Enoyl-[acyl-carrier-protein] reductase, mitochondrial (Mecr), Mus musculus (entries 1 to 185 of 371)

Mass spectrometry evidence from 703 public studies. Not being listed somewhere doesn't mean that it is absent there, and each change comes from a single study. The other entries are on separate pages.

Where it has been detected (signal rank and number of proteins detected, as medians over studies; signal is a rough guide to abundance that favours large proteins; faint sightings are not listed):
late 2-cell embryo	#260 of 5200 (2 studies, 240 to 270)
brown adipose tissue	#220 of 3800 (12 studies, middle half 180 to 270)
late 1-cell embryo	#280 of 5200 (2 studies, 280 to 290)
1-cell embryo	#180 of 2000 (2 studies, 140 to 220)
2-cell embryo	#190 of 1800 (2 studies, 170 to 210)
intestinal crypts	#300 of 4100 (1 study)
MII oocytes	#300 of 3800 (4 studies, 200 to 320)
colon epithelium (Mus musculus with Citrobacter rodentium)	#400 of 6300 (1 study)
8-cell embryo	#230 of 1900 (4 studies, 160 to 270)
oocytes and preimplantation embryos	#290 of 2600 (1 study)
4-cell embryo	#240 of 1700 (4 studies, 160 to 260)
blastocyst	#370 of 4200 (5 studies, 310 to 400)
morula	#290 of 2400 (4 studies, 210 to 380)
metaphase II oocytes	#240 of 1600 (1 study)
colon epithelial cells	#420 of 4700 (5 studies, 400 to 2700)
full-grown oocytes	#350 of 3200 (2 studies, 170 to 540)
germinal vesicle oocytes	#390 of 3800 (2 studies, 240 to 530)
intestinal epithelial cells	#590 of 7300 (1 study)
adipose tissue	#560 of 6500 (1 study)
colon enterocytes	#280 of 1500 (1 study)
gastric epithelial cells	#510 of 4400 (1 study)
γδT17 cells	#630 of 6100 (1 study)
sperm	#560 of 4200 (3 studies, 470 to 800)
gonadal white adipocytes	#770 of 7600 (1 study)
mini-oocytes	#690 of 6000 (1 study)
oocytes	#410 of 2000 (7 studies, 260 to 540)
distal colon	#720 of 6000 (1 study)
pancreas	#650 of 4800 (4 studies, 570 to 720)
epididymal white adipose tissue	#650 of 4800 (5 studies, 650 to 1000)
colon absorptive progenitor cells	#410 of 1600 (1 study)
kidney tubules	#800 of 6100 (2 studies, 660 to 940)
Y1 cells	#610 of 3400 (1 study)
skeletal muscle fibers	#470 of 1800 (1 study)
colon crypt stem cells	#450 of 1600 (1 study)
heart infarct border zone	#650 of 2900 (1 study)
cardiomyocytes	#510 of 1800 (3 studies, 360 to 520)
kidney	#900 of 4800 (28 studies, middle half 750 to 1200)
left ventricle	#920 of 4700 (6 studies, 680 to 1100)
right ventricle	#940 of 4800 (4 studies, 680 to 1200)
aorta	#900 of 4400 (3 studies, 710 to 2500)
kidney cortex	#560 of 1700 (1 study)
left atrium	#1000 of 5300 (2 studies)
olfactory bulb	#830 of 3600 (3 studies, 780 to 2000)
gonadal adipose tissue	#1100 of 6400 (1 study)
subcutaneous white adipose tissue	#1100 of 6100 (3 studies, 1000 to 1700)
primary hepatocytes	#1000 of 4900 (2 studies, 950 to 1100)
rectus femoris muscle	#750 of 2700 (1 study)
proximal colon	#1100 of 5900 (1 study)
type II pneumocytes	#600 of 1600 (1 study)
right atrium	#1100 of 5500 (2 studies)
hepatoma cells	#1400 of 8600 (1 study)
cecum	#990 of 4200 (1 study)
heart left ventricle	#810 of 2900 (7 studies, 540 to 2800)
heart	#900 of 3400 (37 studies, middle half 630 to 1100)
subcutaneous adipose tissue	#1200 of 6200 (2 studies, 700 to 1800)
IMG microglial cells	#1400 of 7700 (2 studies, 1300 to 1400)
liver	#1100 of 4500 (93 studies, middle half 860 to 1400)
cortex	#1000 of 4200 (3 studies, 920 to 1900)
fetal liver HSPCs	#970 of 3800 (1 study)
liver-recruited macrophages	#1100 of 4600 (1 study)
KPK cells	#970 of 3700 (1 study)
Purkinje cells	#840 of 2600 (1 study)
intestinal organoids	#1100 of 4600 (3 studies, 1100 to 2100)
B16-F10 cells	#1500 of 7400 (1 study)
colon secretory progenitor cells	#590 of 1100 (1 study)
colon	#1100 of 3700 (10 studies, middle half 830 to 1400)
soleus muscle	#1100 of 4200 (7 studies, 630 to 1600)
astrocytes	#1500 of 6800 (2 studies, 960 to 2000)
stomach	#1600 of 7700 (3 studies, 760 to 2000)
thoracic aorta	#1200 of 4400 (2 studies, 390 to 2000)
jejunum	#1300 of 5400 (3 studies, 1200 to 2100)
brain endothelial cells	#1300 of 4900 (4 studies, 1100 to 1500)
visceral adipose tissue	#1500 of 6300 (2 studies, 780 to 2200)
osteoclasts	#1100 of 3400 (1 study)
pancreatic islets	#1600 of 7200 (4 studies, 1300 to 3400)
intestine	#1500 of 6000 (4 studies, 830 to 3200)
primary neurons	#1800 of 9200 (1 study)
BMA3.1A7 cells	#1400 of 5500 (1 study)
large intestine	#1600 of 7300 (1 study)
hepatocytes	#1200 of 3900 (5 studies, 440 to 1300)
RAW264.7 cells	#1400 of 5300 (3 studies, 1400 to 2500)
dentate gyrus	#1200 of 3800 (2 studies)
peritoneal macrophages	#1600 of 6800 (1 study)
Paneth cells (Mus musculus with Salmonella enterica)	#1400 of 4600 (1 study)
cortical neurons (Mus musculus with West Nile virus)	#1400 of 4800 (1 study)
dorsal root ganglion	#1800 of 7900 (3 studies, 1400 to 2300)
small intestine epithelium	#1300 of 4200 (2 studies, 1000 to 1600)
gastrocnemius muscle	#1200 of 3400 (5 studies, 1000 to 1800)
BV-2 cells	#1600 of 6200 (3 studies, 1300 to 3600)
C2C12 myotubes	#1300 of 3800 (3 studies, 1200 to 2400)
iKras PDAC cells	#1500 of 5100 (1 study)
preCFU-E bone marrow progenitors	#1400 of 4400 (1 study)
skeletal muscle	#1200 of 3500 (14 studies, middle half 1100 to 1400)
Neuro-2a cells	#1700 of 6900 (3 studies, 1500 to 2100)
LM3 cells	#1600 of 5800 (1 study)
lacrimal gland	#800 of 1500 (1 study)
submandibular gland	#1300 of 3900 (1 study)
reprogrammed hepatocytes	#1300 of 3800 (1 study)
Paneth cells	#1400 of 4600 (1 study)
cancer-associated fibroblasts	#1600 of 5500 (1 study)
granulosa cells	#1200 of 3200 (1 study)
KP-1 cells	#1300 of 3600 (1 study)
fibroblasts	#1700 of 6400 (2 studies, 1100 to 2400)
muscle	#1300 of 3500 (2 studies, 1000 to 1500)
cerebral cortex	#1800 of 6500 (10 studies, middle half 1500 to 2300)
cerebellum	#1700 of 5700 (8 studies, middle half 1300 to 2200)
J774A.1 cells	#1700 of 5900 (1 study)
macrophages	#1600 of 5500 (2 studies, 1400 to 1900)
tibialis anterior muscle	#1100 of 2500 (2 studies, 650 to 1600)
immortalized bone marrow-derived macrophages	#1400 of 3900 (4 studies, 1100 to 2400)
ileum	#1700 of 6100 (1 study)
forebrain	#1900 of 7600 (1 study)
neuroblastoma tumor	#2000 of 8200 (2 studies, 1900 to 2200)
thalamus	#2100 of 8800 (1 study)
immortalized macrophages	#1300 of 3400 (2 studies, 990 to 1700)
peritoneal mast cells	#1600 of 4700 (1 study)
mIMCD-3 cells	#1600 of 5100 (2 studies, 1500 to 1800)
calvarial osteoblasts	#1600 of 4800 (1 study)
corpus callosum	#1700 of 5100 (2 studies, 1500 to 1800)
activated splenocytes	#1700 of 5000 (1 study)
kidney medullary cells	#1500 of 4200 (1 study)
N9 microglia	#1900 of 6300 (1 study)
thymus	#2100 of 7800 (3 studies, 1500 to 3000)
cultured hippocampal neurons	#1600 of 4400 (1 study)
Hoxb8-derived macrophages	#1700 of 5100 (2 studies, 1700 to 1800)
sublingual gland	#1500 of 3900 (1 study)
spinal cord	#1400 of 3400 (4 studies, 990 to 1700)
spinal cord stem cell cultures	#2200 of 7700 (1 study)
activated B cells	#2200 of 7800 (2 studies, 1900 to 2400)
neural stem cells	#1600 of 4000 (3 studies, 1000 to 3600)
preosteoclasts	#1900 of 5600 (1 study)
hematopoietic progenitor cells	#2000 of 6600 (1 study)
hippocampus	#1700 of 4300 (40 studies, middle half 1400 to 2100)
skin	#1900 of 5400 (2 studies, 1200 to 2500)
lung tumor	#1800 of 5000 (2 studies, 1300 to 2300)
preMegE bone marrow progenitors	#1700 of 4200 (1 study)
lung fibroblasts	#2100 of 7100 (1 study)
marginal zone B cells	#1800 of 4900 (1 study)
Hepa 1-6 cells	#2000 of 6100 (2 studies, 1300 to 2700)
splenic marginal zone B cells	#1800 of 4900 (1 study)
ovary	#2100 of 6900 (2 studies, 2000 to 2300)
spermatocytes	#2200 of 7000 (1 study)
Th17 cells	#1800 of 4600 (2 studies, 1300 to 2200)
brain	#1800 of 5000 (41 studies, middle half 1600 to 2100)
bone marrow-derived macrophages	#2000 of 5600 (10 studies, middle half 1800 to 2100)
cytotoxic T cells	#2100 of 6600 (5 studies, 1800 to 2400)
Ba/F3 cells	#1800 of 4900 (3 studies, 1400 to 2300)
RAW264.7 cells (Mus musculus with Streptococcus suis)	#1400 of 2800 (1 study)
MH22a cells	#2100 of 6300 (1 study)
pulmonary artery smooth muscle cells	#1200 of 2200 (1 study)
embryo	#2000 of 5400 (2 studies, 610 to 3300)
cortical neurons	#2000 of 5500 (7 studies, 1200 to 3100)
C2C12 cells	#2100 of 6100 (2 studies, 1600 to 2500)
prefrontal cortex	#2000 of 5600 (4 studies, 1600 to 3100)
pancreatic cancer cells	#2300 of 7100 (1 study)
ML-1 cells	#2300 of 7000 (1 study)
ventral tegmental area	#1600 of 3200 (1 study)
aortic root	#1400 of 2400 (1 study)
midbrain	#2000 of 5100 (1 study)
pelvis	#2200 of 6100 (1 study)
spinal cord neural stem cells	#2000 of 5400 (1 study)
glomerulus	#1800 of 4200 (5 studies, 1200 to 4100)
cultured microglia	#2300 of 7000 (1 study)
embryonic fibroblasts	#2200 of 6400 (19 studies, middle half 1600 to 2500)
nucleus accumbens	#1700 of 3600 (2 studies, 1200 to 2200)
retinal progenitor cells	#1900 of 4700 (1 study)
round spermatids	#2200 of 6100 (2 studies, 2200 to 2300)
alveolar type 2 cells	#1700 of 3700 (1 study)
femur	#2200 of 6200 (1 study)
small intestine	#2200 of 6000 (2 studies, 1500 to 2900)
E0771 cells	#2200 of 6000 (1 study)
diaphragm	#2200 of 6100 (1 study)
blood progenitor cells	#2600 of 8300 (1 study)
hypothalamus	#2300 of 6200 (6 studies, 1400 to 2700)
small cell lung cancer cells	#2200 of 5700 (1 study)
sciatic nerve	#2300 of 6400 (5 studies, 1200 to 3600)
striatum	#2200 of 5700 (7 studies, 1000 to 3400)
cortical cultures (Mus musculus with Human alphaherpesvirus 1)	#1900 of 4100 (1 study)
NSC-34 cells	#2400 of 6300 (1 study)
cortical cultures	#1900 of 4200 (1 study)
mixed forebrain culture	#1700 of 3300 (1 study)
forearm bone	#2400 of 6400 (1 study)
retina	#2000 of 4500 (12 studies, middle half 1100 to 2500)
splenic red pulp macrophages	#2400 of 6400 (1 study)
frontal cortex	#2200 of 5400 (2 studies, 2100 to 2300)